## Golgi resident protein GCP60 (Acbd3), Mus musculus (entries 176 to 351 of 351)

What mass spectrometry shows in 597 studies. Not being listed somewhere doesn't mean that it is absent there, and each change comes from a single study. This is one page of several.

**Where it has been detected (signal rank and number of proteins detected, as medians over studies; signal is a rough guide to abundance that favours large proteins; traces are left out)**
* sperm: #1900 of 4200 (3 studies, 1400 to 2700)
* blood basophils: #1800 of 3700 (1 study)
* granulosa cells: #1600 of 3200 (1 study)
* pre-B cells: #1600 of 3000 (2 studies, 1200 to 2000)
* naive CD8+ T cells: #2000 of 4700 (2 studies, 1800 to 2200)
* brain endothelial cells: #1900 of 4300 (5 studies, 1300 to 2300)
* pancreatic cancer cells: #2500 of 7100 (1 study)
* spleen B cells: #2200 of 5900 (2 studies, 2200 to 2300)
* cortical cultures: #1900 of 4200 (1 study)
* CD8+ T cells: #2400 of 6700 (12 studies, middle half 2000 to 2600)
* cerebellum: #2300 of 6000 (7 studies, 2100 to 3000)
* BMA3.1A7 cells: #2200 of 5500 (1 study)
* back skin: #1800 of 3600 (1 study)
* hippocampal neurons: #2500 of 7300 (2 studies, 2300 to 2800)
* activated splenocytes: #2100 of 5000 (1 study)
* blood progenitor cells: #2800 of 8300 (1 study)
* intestinal crypts: #1900 of 3800 (2 studies, 1500 to 2200)
* inhibitory forebrain neurons: #1900 of 3800 (1 study)
* bone marrow pro/pre-B cells: #2000 of 4200 (1 study)
* B16 cells: #2300 of 5600 (1 study)
* B cells: #2500 of 6800 (2 studies, 2100 to 2900)
* skin: #1600 of 2700 (3 studies, 1500 to 3000)
* stomach: #2700 of 7700 (3 studies, 1500 to 2900)
* RAW264.7 cells: #2200 of 5100 (4 studies, 270 to 2800)
* tendon: #1900 of 3600 (1 study)
* spleen: #2600 of 7000 (10 studies, middle half 1600 to 3100)
* AML cells: #2300 of 5600 (1 study)
* reprogrammed hepatocytes: #1900 of 3800 (1 study)
* blood myeloid cells: #2400 of 6000 (1 study)
* Th17 cells: #2100 of 4600 (2 studies, 1600 to 2700)
* subcutaneous adipose tissue: #2500 of 6200 (2 studies, 2300 to 2700)
* liver: #2300 of 5300 (65 studies, middle half 1800 to 2700)
* striatum: #2500 of 6100 (6 studies, 2200 to 3500)
* aorta: #2100 of 4400 (3 studies, 2000 to 2300)
* brain: #2400 of 5900 (30 studies, middle half 2000 to 3000)
* intestine: #2800 of 7600 (3 studies, 1800 to 3000)
* bone marrow-derived dendritic cells (Mus musculus with Murine coronavirus): #1600 of 2600 (1 study)
* cardiomyocytes: #2400 of 5800 (2 studies, 2400 to 2500)
* prefrontal cortex: #2400 of 5600 (4 studies, 2100 to 2800)
* alveolar type 2 cells: #2000 of 3700 (1 study)
* CLU177 cells: #2100 of 4100 (1 study)
* lineage-negative bone marrow cells: #2100 of 4000 (1 study)
* sciatic nerve: #2600 of 6400 (5 studies, 1300 to 3600)
* primary hepatocytes: #2300 of 4900 (2 studies, 1800 to 2800)
* LLC cells: #2400 of 5500 (1 study)
* adipose tissue: #2700 of 6500 (1 study)
* skin fibroblasts: #2400 of 5400 (1 study)
* cortical cultures (Mus musculus with Human alphaherpesvirus 1): #2100 of 4100 (1 study)
* right ventricle: #2300 of 5000 (2 studies, 2300 to 2400)
* forepaw: #2000 of 3500 (1 study)
* head: #2600 of 5800 (1 study)
* midbrain: #2400 of 5100 (1 study)
* cortical thymic epithelial cells: #1800 of 2900 (1 study)
* neural progenitor cells: #2300 of 4600 (2 studies, 1000 to 3600)
* reticulocytes: #1800 of 2700 (1 study)
* left ventricle: #2400 of 4900 (3 studies, 2200 to 2400)
* lens: #1900 of 3200 (1 study)
* subcutaneous white adipose tissue: #2700 of 6100 (3 studies, 1900 to 3000)
* AML12 cells: #2200 of 4100 (3 studies, 1600 to 2800)
* induced regulatory T cells: #2100 of 3800 (1 study)
* skeletal muscle: #2800 of 6500 (3 studies, 2500 to 3100)
* lung neutrophils: #2200 of 4000 (2 studies, 2100 to 2300)
* circle of Willis: #2200 of 4000 (1 study)
* brown adipose tissue: #2400 of 4700 (7 studies, 1000 to 3100)
* marginal zone B cells: #2400 of 4900 (1 study)
* splenic marginal zone B cells: #2400 of 4900 (1 study)
* hippocampal CA pyramidal cell layer: #2100 of 3800 (1 study)
* hypothalamus: #2800 of 6300 (5 studies, 2200 to 2900)
* muscle-tendon junction: #2100 of 3400 (1 study)
* cerebral cortex: #2900 of 6500 (10 studies, middle half 1900 to 3300)
* bone marrow monocytes: #2300 of 4100 (1 study)
* immortalized macrophages: #2500 of 4900 (1 study)
* naive CD4+ T cells: #2300 of 4200 (2 studies, 2000 to 2700)
* mixed forebrain culture: #2100 of 3300 (1 study)
* immortalized bone marrow-derived macrophages: #2600 of 5100 (3 studies, 1400 to 2600)
* bone marrow: #3300 of 7600 (2 studies, 2800 to 3700)
* heart: #2500 of 4600 (17 studies, middle half 2000 to 2700)
* spinal cord: #2800 of 5400 (2 studies, 2400 to 3100)
* 3T3-L1 adipocytes: #2100 of 3000 (1 study)
* synovial fluid cells: #2100 of 3100 (1 study)
* Ba/F3 cells: #2800 of 5300 (2 studies, 2400 to 3100)
* primary neurons: #3700 of 9200 (1 study)
* embryonic stem cells: #2700 of 5100 (18 studies, middle half 2600 to 3200)
* leukemia stem cells: #3000 of 6100 (2 studies, 2000 to 4000)
* hippocampus: #2700 of 5000 (24 studies, middle half 2200 to 3400)
* neocortex: #2800 of 5100 (1 study)
* jejunum: #2900 of 5400 (3 studies, 1800 to 3200)
* gastruloids: #2800 of 5000 (1 study)
* splenic red pulp macrophages: #3200 of 6400 (1 study)
* brainstem: #2900 of 5000 (2 studies, 2200 to 3500)
* dentate gyrus: #2800 of 4700 (1 study)
* pluripotent stem cells: #3500 of 7000 (1 study)
* spinal cord stem cell cultures: #3000 of 4900 (1 study)
* corpus callosum: #3000 of 5100 (2 studies, 3000 to 3100)
* Pfa1 cells: #2800 of 4100 (1 study)
* femur: #3500 of 6200 (1 study)
* soleus muscle: #3200 of 5000 (2 studies, 3000 to 3300)
* nucleus accumbens: #3300 of 5400 (1 study)
* colon (Mus musculus with Citrobacter rodentium): #3200 of 4700 (1 study)
* E0771 cells: #3900 of 6000 (1 study)
* pelvis: #4200 of 6100 (1 study)

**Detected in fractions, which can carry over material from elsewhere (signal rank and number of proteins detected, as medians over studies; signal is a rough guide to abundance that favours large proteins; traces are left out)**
* embryonic fibroblasts, membranes: #390 of 3700 (1 study)
* gonadal white adipocytes, culture medium: #660 of 6900 (1 study)
* Engelbreth-Holm-Swarm sarcoma, extracellular matrix: #420 of 1600 (1 study)
* GT1-7 cells, mitochondria: #620 of 3400 (1 study)
* C2C12 cells, cytoplasm: #950 of 6900 (1 study)
* small intestinal epithelial cells, cytosol: #820 of 4900 (1 study)
* primary myoblasts, cytoplasm: #730 of 3800 (1 study)
* liver, extracellular matrix: #680 of 2800 (1 study)
* heart left ventricle, soluble fraction: #1000 of 5500 (1 study)
* T-cell blasts, exosomes: #770 of 3100 (1 study)
* small intestinal epithelial cells, membranes: #1300 of 6400 (1 study)
* cortical neuron soma, soma: #1300 of 5800 (1 study)
* GT1-7 cells, light organelle pellet: #1000 of 3500 (1 study)
* bone marrow, membranes: #1600 of 8500 (1 study)
* brain microvessels, microvascular fragments: #2100 of 9100 (1 study)
* bone marrow, cytoplasm: #2100 of 7300 (1 study)
* cerebral cortex, cytosol: #2200 of 8200 (1 study)

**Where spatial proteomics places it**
* actin-binding proteins (UniProt gives Golgi and mitochondrion): cortical neurons

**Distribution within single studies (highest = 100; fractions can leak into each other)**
* lung 100, thymus 72, spleen 65, kidney 28
* MII oocytes 100, late 2-cell embryo 91, 4-cell embryo 88, late 1-cell embryo 85, down to blastocyst 23
* microglia 100, cultured microglia 93, BV-2 cells 40
* large intestine 100, small intestine 63, stomach 60, kidney 57, down to skeletal muscle 18
* dorsal root ganglion 100, paw skin 72, dorsal spinal cord 52, sciatic nerve 40
* fractions of 4T1 cells: large extracellular vesicles 100, 2800 g pellet 72, blebbisomes 40, small extracellular vesicles 36

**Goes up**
* secreted proteins in concentrated culture supernatant of mouse 9091 pancreatic cancer cells; trametinib plus nintedanib (3 days) vs untreated: 2x (n=3)
* secreted proteins in concentrated culture supernatant of mouse 9091 pancreatic cancer cells; trametinib plus nintedanib (7 days) vs untreated: 2.5x (n=3)
* primary B cells from mouse lymph nodes; activated vs naive: 1.5x (n=3)
* B cells purified from lymph nodes of adult C57BL/6 mice; anti-CD40 (40 h) vs naive: 1.7x (n=3)
* cultured mouse cells with wild-type ZNG1; Beng50 vs untreated, wild-type cells: 1.5x (n=4)
* epididymal visceral white adipose tissue of mice; 8 weeks high-fat diet vs 8 weeks regular chow: 3.8x (n=5)
* epididymal visceral white adipose tissue of mice; 4 weeks high-fat diet then 4 weeks chow vs 8 weeks regular chow: 3.3x (n=5)
* medium conditioned for 24 h by gonadal white adipose tissue adipocytes from high-fat-diet-fed mice; medium from Atg7 knockout adipocytes vs medium from wild type adipocytes, both on high-fat diet: 1.6x (n=4)
* hearts of 26-day-old Bud23 fl/fl mice; Bud23 knockout (Mck-Cre) vs Cre-negative littermate control: 1.9x (n=3)
* hearts of mice; AAV wild-type Rbm20 vs PBS, in wild-type mice: 1.3x (n=4)
* mitochondria isolated from liver of adult C3H/HeJ mice; DEN-induced tumor vs saline-treated liver: 1.8x (n=8)
* mitochondria isolated from liver of adult C3H/HeJ mice; DEN-induced tumor vs nontumor tissue of DEN-treated mice: 2.9x (n=9)
* livers of 5-week-old HyD-LIR flox/flox mice; hepatocyte-specific HyD-LIR-Venus expression (Alb-Cre) vs HyD-LIR flox/flox control without Cre: 1.7x
* livers of adult female mice after 24 h fasting; hepatocyte Tsc1 knockout with RagA GTP vs wild type: 1.3x (n=4)
* cytoplasmic fraction of livers from 3-month-old C57BL/6 mice; hepatocyte-specific Atg7 knockout vs control: 1.6x
* matrix vesicles isolated from extracellular matrix of MC3T3-E1 mouse osteoblast cultures; day 21 vs day 7 of osteogenic differentiation: 1.5x (n=3)
* CD11b-positive microglia isolated from cerebrum of mice; APP NL-G-F knock-in vs wild type, 12 months old: 1.5x (n=3)
* SILAC heavy-labelled mouse MIN6 insulinoma cells; lean-mouse adipocyte EVs (ultracentrifugation) vs vehicle: 1.6x (n=4)
* islets of Langerhans from young adult mice; beta-cell Atg7 knockout vs littermate control: 1.3x (n=3)
* sorted blood reticulocytes of mice; Maea conditional knockout (Vav1-Cre) vs wild type: 1.4x (n=2)

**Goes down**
* blastocysts from C57BL/6J female x PWK/PhJ male mice, cultured in vitro from 8-cell embryos vs full-grown oocytes of C57BL/6J female mice; blastocyst vs full-grown oocyte: 4.2x (n=2)
* brain of C57BL/6J mice; 4 weeks vs 1 week of age: 1.5x (n=9)
* decellularized extracellular matrix of colon from mice; DSS colitis day 80 vs healthy: 2.2x (n=5)
* EpCAM+ colonic epithelial cells sorted from distal colon of C57BL/6 mice; wild-type C. rodentium-attached cells (6 dpi) vs uninfected: 1.5x (n=3)
* EpCAM+ colonic epithelial cells sorted from distal colon of C57BL/6 mice; CRM12 C. rodentium-attached cells (6 dpi) vs uninfected: 1.6x (n=3)
* mouse E14Tg2a embryonic stem cells; epiblast-like stem cells (72 h) vs 2iL ground state: 1.6x (n=3)
* liver of female Lal-/- (lysosomal acid lipase-deficient) mice; lanifibranor (30 mg/kg, 21 days) vs vehicle: 1.6x (n=4)
* oocyte-like cells (mini-oocytes) induced in culture from mouse embryonic stem cells vs fully grown oocytes collected from ovaries of mice; 4F mini-oocytes (day 21) vs in vivo fully grown oocytes: 1.9x (n=3)
* oocyte-like cells (mini-oocytes) induced in culture from mouse embryonic stem cells vs fully grown oocytes collected from ovaries of mice; 8F mini-oocytes (day 21) vs in vivo fully grown oocytes: 1.9x (n=3)
* back skin of mice; old vs young: 1.4x (n=4)

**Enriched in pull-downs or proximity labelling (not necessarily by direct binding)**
* streptavidin pull-downs of V5-FZD4-BioID from mouse bEnd.3 brain endothelial cells vs streptavidin pull-downs of GFP-BioID from mouse bEnd.3 brain endothelial cells; FZD4-BioID pull-down vs GFP-BioID pull-down: 11x (n=2)
* Strep-Tactin pull-downs from short-term expanded primary CD4+ T cells of mice; CD5-OST pull-down vs wild-type control pull-down, anti-CD3 and anti-CD4 stimulation for 30 s: quantified only in CD5 30 s (n=3)
* Strep-Tactin pull-downs from short-term expanded primary CD4+ T cells of mice; CD5-OST pull-down vs wild-type control pull-down, anti-CD3 and anti-CD4 stimulation for 120 s: quantified only in CD5 120 s (n=3)
* Strep-Tactin pull-downs from short-term expanded primary CD4+ T cells of mice; CD5-OST pull-down vs wild-type control pull-down, anti-CD3 and anti-CD4 stimulation for 300 s: quantified only in CD5 300 s (n=3)
* streptavidin pull-downs from L3-L5 dorsal root ganglia of adult mice fed biotin water; Advillin-Cre TurboID vs Cre-negative control, both given biotin water: quantified only in TurboID neurons (n=8)
* lysosome immunoprecipitates from liver of adult mice; LysoTag (L+) lysosome IP vs control (L-) IP: 37x (n=3)

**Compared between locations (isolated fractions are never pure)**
* Mus musculus brain; pericentric heterochromatin vs whole nuclei, brain: quantified only in brain nuclei (n=3)
* Mus musculus; isolated brain endothelial cells vs full brain tissue: 1.8x higher (n=4)
* Mus musculus; distal vs proximal colon epithelium: 1.9x lower (n=4)
* Mus musculus; dorsal spinal cord vs dorsal root ganglia: 1.9x lower (n=6)
* Mus musculus nuclear extract; kidney vs liver, ZT4: 1.6x higher (n=3)
* heart tissue of mice; left atrium vs left ventricle: 1.6x higher (n=3)
* Mus musculus; lung vs kidney: 2.8x higher (n=3)
* Mus musculus nuclear extract; lung vs liver, ZT7: 1.6x higher (n=3)
* Mus musculus; mesangial cells vs endothelial cells: 1.6x lower (n=5)
* Mus musculus; outer nuclear layer vs photoreceptor segments, in control mice: 1.8x higher (n=6)
* heart tissue of mice; right atrium vs right ventricle: 1.6x higher (n=3)
* Mus musculus T-cell blasts; exosomes vs parental cell lysate: 56x higher (n=3)
* Mus musculus T-cell blasts; TIS vs parental cell lysate: 7.1x higher (n=3)
* Mus musculus T-cell blasts; exosomes vs parental cell lysate: 20x higher (n=3)

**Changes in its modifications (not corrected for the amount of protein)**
* Y489 phosphotyrosine (Q8BMP6): mouse NMuMG mammary epithelial cells stably expressing the indicated construct; Fgfr2 lacking exon 18 vs full-length Fgfr2: 1.7x lower (n=3)